== GNAQ, Guanine nucleotide-binding protein subunit alpha, Felis catus [A0ABI7XRG4] ==

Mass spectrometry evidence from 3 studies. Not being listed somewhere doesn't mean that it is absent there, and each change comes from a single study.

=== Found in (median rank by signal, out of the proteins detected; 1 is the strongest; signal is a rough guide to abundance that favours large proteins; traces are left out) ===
  brain: no. 580 of 1300 (1 study)
  renal cortex: no. 1100 of 2600 (1 study)
  renal medulla: no. 1300 of 2400 (1 study)
  oocytes: no. 1900 of 3200 (1 study)